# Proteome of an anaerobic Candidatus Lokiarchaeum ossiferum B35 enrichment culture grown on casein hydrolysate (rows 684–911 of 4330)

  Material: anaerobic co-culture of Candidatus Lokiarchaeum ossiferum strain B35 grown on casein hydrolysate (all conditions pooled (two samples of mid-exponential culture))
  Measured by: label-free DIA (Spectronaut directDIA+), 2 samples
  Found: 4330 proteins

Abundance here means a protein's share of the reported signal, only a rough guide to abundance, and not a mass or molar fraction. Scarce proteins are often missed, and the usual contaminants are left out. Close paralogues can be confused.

hypothetical protein (DGCBBPAI01740): 0.025%; hypothetical protein (GNAMCCOK03300): 0.025%; Succinyl-diaminopimelate desuccinylase (DGCBBPAI00987): 0.025%; hypothetical protein (DGCBBPAI02067): 0.025%; Lipopolysaccharide export system protein LptA (DGCBBPAI00330): 0.025%; Fumarate hydratase class I, aerobic (DGCBBPAI02208): 0.025%; Histidinol dehydrogenase (DGCBBPAI02124): 0.025%; hypothetical protein (GNAMCCOK04043): 0.025%; hypothetical protein (DGCBBPAI00059): 0.024%; hypothetical protein (DGCBBPAI03089): 0.024%; hypothetical protein (GNAMCCOK02567): 0.024%; K(+)-stimulated pyrophosphate-energized sodium pump (GNAMCCOK00751): 0.024%; Flagellar P-ring protein (DGCBBPAI03036): 0.024%; LPS-assembly lipoprotein LptE (DGCBBPAI01508): 0.024%; hypothetical protein (GNAMCCOK04132): 0.024%; Sulfide dehydrogenase subunit alpha (GNAMCCOK03560): 0.024%; DNA-directed RNA polymerase subunit A'' (GNAMCCOK01586): 0.024%; hypothetical protein (GNAMCCOK00722): 0.024%; Replication factor A (GNAMCCOK02691): 0.024%; hypothetical protein (GNAMCCOK02273): 0.024%; Protein YnjB (DGCBBPAI01683): 0.024%; GTP-binding protein EngB (DGCBBPAI00316): 0.024%; Bacteriohemerythrin (DGCBBPAI02104): 0.024%; hypothetical protein (DGCBBPAI00581): 0.024%; hypothetical protein (DGCBBPAI02572): 0.024%; Signal recognition particle receptor FtsY (DGCBBPAI02933): 0.024%.
Flavin-dependent thymidylate synthase (GNAMCCOK02766): 0.024%; Putative universal stress protein (DGCBBPAI00734): 0.024%; Nucleoside triphosphate pyrophosphohydrolase (DGCBBPAI01519): 0.024%; hypothetical protein (DGCBBPAI01523): 0.024%; Outer membrane efflux protein BepC (DGCBBPAI02805): 0.024%; Vitamin B12 import ATP-binding protein BtuD (GNAMCCOK00859): 0.024%; Carboxynorspermidine synthase (DGCBBPAI00521): 0.024%; hypothetical protein (GNAMCCOK00427): 0.023%; Putative cysteine protease YraA (DGCBBPAI00091): 0.023%; hypothetical protein (GNAMCCOK03344): 0.023%; UDP-N-acetyl-D-mannosamine dehydrogenase (GNAMCCOK04350): 0.023%; hypothetical protein (GNAMCCOK04990): 0.023%; Pyruvate synthase subunit PorB (GNAMCCOK02441): 0.023%; Sulfite reductase, dissimilatory-type subunit gamma (BGHNGLKD01658): 0.023%; NADP-dependent malic enzyme (DGCBBPAI00517): 0.023%; hypothetical protein (GNAMCCOK04122): 0.023%; hypothetical protein (GNAMCCOK04403): 0.023%; Regulator of RpoS (DGCBBPAI01708): 0.023%; Fructose-1,6-bisphosphatase class 1 (DGCBBPAI00286): 0.023%; UDP-glucose 6-dehydrogenase AglM (GNAMCCOK04164): 0.023%; hypothetical protein (GNAMCCOK04700): 0.023%; Threonylcarbamoyl-AMP synthase (DGCBBPAI03124): 0.023%; hypothetical protein (GNAMCCOK01694): 0.023%; 2-iminobutanoate/2-iminopropanoate deaminase (DGCBBPAI00550): 0.023%; 3-hydroxypropionyl-coenzyme A dehydratase (GNAMCCOK02997): 0.023%; hypothetical protein (GNAMCCOK02391): 0.023%.
Chemotaxis protein CheY (DGCBBPAI01042): 0.023%; Xaa-Pro dipeptidase (GNAMCCOK03009): 0.022%; hypothetical protein (GNAMCCOK03864): 0.022%; Carbamoyl dehydratase HypE (DGCBBPAI02931): 0.022%; Malonyl CoA-acyl carrier protein transacylase (DGCBBPAI03120): 0.022%; Chaperone protein HtpG (GNAMCCOK04757): 0.022%; Delta-aminolevulinic acid dehydratase (DGCBBPAI01639): 0.022%; 30S ribosomal protein S7 (GNAMCCOK01583): 0.022%; Stomatin (GNAMCCOK01014): 0.022%; hypothetical protein (GNAMCCOK01970): 0.022%; Trehalose/maltose import ATP-binding protein MalK (GNAMCCOK02494): 0.022%; hypothetical protein (DGCBBPAI00785): 0.022%; Pyrophosphate--fructose 6-phosphate 1-phosphotransferase (GNAMCCOK02447): 0.022%; Phosphoribosylformylglycinamidine cyclo-ligase (DGCBBPAI00056): 0.022%; Aspartate aminotransferase (DGCBBPAI02958): 0.022%; Transcriptional regulatory protein ros (DGCBBPAI00631): 0.022%; hypothetical protein (DGCBBPAI02906): 0.022%; hypothetical protein (GNAMCCOK00603): 0.022%; Amidophosphoribosyltransferase (DGCBBPAI00656): 0.022%; Deoxyuridine 5'-triphosphate nucleotidohydrolase (GNAMCCOK03754): 0.022%; Transcription termination factor Rho (BGHNGLKD00752): 0.022%; Acetate--CoA ligase (GNAMCCOK01589): 0.022%; Thiosulfate sulfurtransferase GlpE (BGHNGLKD02843): 0.021%; L-aspartate/glutamate-specific racemase (DGCBBPAI02783): 0.021%; Iron-sulfur cluster carrier protein (DGCBBPAI00545): 0.021%; Ion-translocating oxidoreductase complex subunit B (GNAMCCOK02320): 0.021%.
Rubrerythrin-2 (CGNILGKJ02608): 0.021%; hypothetical protein (GNAMCCOK04719): 0.021%; Acetate--CoA ligase (GNAMCCOK01719): 0.021%; Exosome complex component Rrp41 (GNAMCCOK01469): 0.021%; Flagellar assembly factor FliW (DGCBBPAI03031): 0.021%; Intermembrane phospholipid transport system binding protein MlaD (DGCBBPAI03115): 0.021%; hypothetical protein (GNAMCCOK03753): 0.021%; NAD(P)H-quinone oxidoreductase subunit I, chloroplastic (DGCBBPAI00737): 0.021%; hypothetical protein (DGCBBPAI00576): 0.021%; hypothetical protein (DGCBBPAI00440): 0.021%; Archaeal histone A (GNAMCCOK03139): 0.021%; hypothetical protein (GNAMCCOK02070): 0.021%; hypothetical protein (GNAMCCOK03765): 0.021%; hypothetical protein (DGCBBPAI01228): 0.021%; hypothetical protein (DGCBBPAI01641): 0.021%; hypothetical protein (GNAMCCOK01202): 0.021%; Desulfoferrodoxin (DGCBBPAI00767): 0.021%; Crotonobetainyl-CoA reductase (GNAMCCOK01201): 0.021%; hypothetical protein (DGCBBPAI01446): 0.021%; hypothetical protein (GNAMCCOK03437): 0.021%; Protein RhiA (DGCBBPAI02149): 0.021%; Glutamate synthase (DGCBBPAI02981): 0.021%; Chromosome partition protein Smc (GNAMCCOK02918): 0.021%; hypothetical protein (DGCBBPAI02071): 0.021%; 50S ribosomal protein L21 (DGCBBPAI01804): 0.021%; Vitamin B12 import ATP-binding protein BtuD (GNAMCCOK00854): 0.021%.
Carnitine transport ATP-binding protein OpuCA (DGCBBPAI00277): 0.021%; hypothetical protein (GNAMCCOK04060): 0.021%; Xanthine phosphoribosyltransferase (DGCBBPAI02582): 0.021%; Adenine deaminase (DGCBBPAI01677): 0.021%; Carbamoyl-phosphate synthase large chain (DGCBBPAI00655): 0.021%; L(+)-tartrate dehydratase subunit alpha (DGCBBPAI02978): 0.021%; putative ABC transporter ATP-binding protein (GNAMCCOK00995): 0.02%; hypothetical protein (BGHNGLKD01872): 0.02%; Protein translocase subunit SecD (DGCBBPAI00999): 0.02%; ATP phosphoribosyltransferase (DGCBBPAI03030): 0.02%; hypothetical protein (GNAMCCOK00217): 0.02%; Cytidylate kinase (DGCBBPAI02623): 0.02%; Ribulose bisphosphate carboxylase large chain (GNAMCCOK03671): 0.02%; hypothetical protein (GNAMCCOK04199): 0.02%; Foldase protein PrsA (GNAMCCOK02847): 0.02%; hypothetical protein (GNAMCCOK03977): 0.02%; hypothetical protein (DGCBBPAI02419): 0.02%; hypothetical protein (GNAMCCOK00421): 0.02%; Tungsten-containing aldehyde ferredoxin oxidoreductase (GNAMCCOK02233): 0.02%; Glutamyl-tRNA(Gln) amidotransferase subunit A (DGCBBPAI02119): 0.02%; DNA-directed RNA polymerase subunit E' (GNAMCCOK01321): 0.02%; Orotidine 5'-phosphate decarboxylase (GNAMCCOK04991): 0.02%; Sulfide dehydrogenase subunit beta (GNAMCCOK03561): 0.02%; Vitamin B12 import ATP-binding protein BtuD (GNAMCCOK04731): 0.02%; DNA-directed RNA polymerase subunit beta (GNAMCCOK02155): 0.02%; Amidase (GNAMCCOK03858): 0.02%.
Riboflavin biosynthesis protein RibBA (GNAMCCOK03288): 0.02%; Hydroxyacylglutathione hydrolase GloC (DGCBBPAI01737): 0.02%; DNA-binding protein HMt-2 (GNAMCCOK03475): 0.02%; Sec-independent protein translocase protein TatB (DGCBBPAI02608): 0.02%; Putative NAD(P)H-dependent FMN-containing oxidoreductase YwqN (DGCBBPAI02485): 0.02%; Phosphoglucomutase/phosphomannomutase (GNAMCCOK04064): 0.02%; Pyruvate synthase subunit PorC (DGCBBPAI00821): 0.02%; hypothetical protein (DGCBBPAI02635): 0.02%; hypothetical protein (GNAMCCOK00118): 0.02%; Regulatory protein AtoC (DGCBBPAI00618): 0.02%; putative protein (DGCBBPAI01018): 0.019%; hypothetical protein (GNAMCCOK00949): 0.019%; hypothetical protein (GNAMCCOK00279): 0.019%; Ion-translocating oxidoreductase complex subunit B (DGCBBPAI00544): 0.019%; Protein translocase subunit SecF (DGCBBPAI01000): 0.019%; Protein RecA (DGCBBPAI03146): 0.019%; Pyruvate synthase subunit PorC (GNAMCCOK02438): 0.019%; Energy-dependent translational throttle protein EttA (DGCBBPAI00216): 0.019%; hypothetical protein (GNAMCCOK03557): 0.019%; Type A flavoprotein FprA (GNAMCCOK00336): 0.019%; hypothetical protein (GNAMCCOK02840): 0.019%; A-adding tRNA nucleotidyltransferase (DGCBBPAI00118): 0.019%; Ornithine carbamoyltransferase, anabolic (DGCBBPAI00950): 0.019%; hypothetical protein (DGCBBPAI02836): 0.019%; Arginine biosynthesis bifunctional protein ArgJ (DGCBBPAI01668): 0.019%; DNA gyrase subunit A (DGCBBPAI00815): 0.019%.
hypothetical protein (GNAMCCOK04460): 0.019%; hypothetical protein (GNAMCCOK00647): 0.019%; FKBP-type peptidyl-prolyl cis-trans isomerase (GNAMCCOK00422): 0.019%; hypothetical protein (GNAMCCOK03663): 0.019%; ATP-dependent zinc metalloprotease FtsH (DGCBBPAI01550): 0.019%; Regulatory protein AtoC (DGCBBPAI02737): 0.019%; Phosphoribosylformylglycinamidine synthase subunit PurL (GNAMCCOK04602): 0.019%; hypothetical protein (DGCBBPAI00016): 0.019%; hypothetical protein (GNAMCCOK04671): 0.019%; Pyridoxal phosphate homeostasis protein (DGCBBPAI00713): 0.019%; hypothetical protein (GNAMCCOK02551): 0.019%; Aspartate ammonia-lyase (DGCBBPAI01670): 0.019%; Hydroxylamine reductase (DGCBBPAI02161): 0.019%; hypothetical protein (GNAMCCOK04218): 0.019%; hypothetical protein (GNAMCCOK04674): 0.019%; Proteasome subunit beta (GNAMCCOK02007): 0.019%; Arginine--tRNA ligase (DGCBBPAI03119): 0.019%; S-methyl-5'-thioadenosine phosphorylase (GNAMCCOK02780): 0.019%; hypothetical protein (BGHNGLKD00172): 0.018%; hypothetical protein (DGCBBPAI02117): 0.018%; VCP-like ATPase (GNAMCCOK05058): 0.018%; Chromosome partition protein Smc (GNAMCCOK01725): 0.018%; LPS-assembly protein LptD (DGCBBPAI02682): 0.018%; hypothetical protein (GNAMCCOK03008): 0.018%; hypothetical protein (DGCBBPAI03112): 0.018%; hypothetical protein (GNAMCCOK00862): 0.018%.
Long-chain-alcohol dehydrogenase 2 (DGCBBPAI01866): 0.018%; Thymidylate kinase (DGCBBPAI01455): 0.018%; hypothetical protein (GNAMCCOK02219): 0.018%; hypothetical protein (DGCBBPAI03305): 0.018%; 23S rRNA (guanosine-2'-O-)-methyltransferase RlmB (DGCBBPAI03257): 0.018%; VCP-like ATPase (GNAMCCOK04044): 0.018%; 4-phosphopantoate--beta-alanine ligase (GNAMCCOK02656): 0.018%; hypothetical protein (DGCBBPAI01441): 0.018%; Bifunctional protein pyrR (DGCBBPAI00072): 0.018%; hypothetical protein (GNAMCCOK04085): 0.018%; hypothetical protein (DGCBBPAI02441): 0.018%; hypothetical protein (GNAMCCOK00181): 0.018%; hypothetical protein (GNAMCCOK04136): 0.018%; L-cystine import ATP-binding protein TcyN (BGHNGLKD03460): 0.018%; Methionine--tRNA ligase (DGCBBPAI01385): 0.018%; Glutamine--fructose-6-phosphate aminotransferase [isomerizing] (DGCBBPAI00483): 0.018%; Maltodextrin phosphorylase (GNAMCCOK01517): 0.018%; 30S ribosomal protein S9 (GNAMCCOK04079): 0.018%; Fe/S biogenesis protein NfuA (DGCBBPAI02173): 0.018%; hypothetical protein (GNAMCCOK03006): 0.018%; hypothetical protein (DGCBBPAI02171): 0.018%; hypothetical protein (GNAMCCOK04594): 0.018%; Cobyric acid synthase (GNAMCCOK04912): 0.018%; hypothetical protein (GNAMCCOK03802): 0.018%; hypothetical protein (GNAMCCOK04398): 0.018%; 1-pyrroline-5-carboxylate dehydrogenase (DGCBBPAI03260): 0.018%.
hypothetical protein (GNAMCCOK04494): 0.018%; hypothetical protein (GNAMCCOK04741): 0.018%; Flavin-dependent thymidylate synthase (GNAMCCOK01673): 0.018%; hypothetical protein (GNAMCCOK02784): 0.018%; Histidine--tRNA ligase (DGCBBPAI00599): 0.017%; hypothetical protein (DGCBBPAI02761): 0.017%; Peptide chain release factor RF1 (DGCBBPAI02238): 0.017%; Cytochrome bd-II ubiquinol oxidase subunit 1 (DGCBBPAI00786): 0.017%; 3-ketoacyl-CoA thiolase (GNAMCCOK02442): 0.017%; glycine dehydrogenase (decarboxylating) subunit 2 (GNAMCCOK02452): 0.017%; hypothetical protein (DGCBBPAI00512): 0.017%; Methionine aminopeptidase 1, mitochondrial (GNAMCCOK04655): 0.017%; Adaptive-response sensory-kinase SasA (DGCBBPAI02733): 0.017%; hypothetical protein (GNAMCCOK02088): 0.017%; Lon protease (DGCBBPAI01159): 0.017%; PTS system mannose-specific EIIAB component (DGCBBPAI00324): 0.017%; ADP-dependent ribose-1-phosphate kinase (GNAMCCOK01495): 0.017%; Periplasmic dipeptide transport protein (DGCBBPAI02430): 0.017%; hypothetical protein (DGCBBPAI00256): 0.017%; Vitamin B12 import ATP-binding protein BtuD (GNAMCCOK00121): 0.017%.